Title: ABCE1, ATP binding cassette subfamily E member 1, Chlorocebus sabaeus

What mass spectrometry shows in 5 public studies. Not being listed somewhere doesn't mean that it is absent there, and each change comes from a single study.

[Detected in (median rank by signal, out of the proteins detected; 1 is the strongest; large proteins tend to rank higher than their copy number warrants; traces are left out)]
• COS-7 cells: rank 850 of 7900 (1 study)
• Vero E6 cells (Chlorocebus sabaeus with Severe acute respiratory syndrome coronavirus 2): rank 840 of 4300 (4 studies, 830 to 1200)
• Vero E6 cells: rank 980 of 5100 (2 studies, 940 to 1000)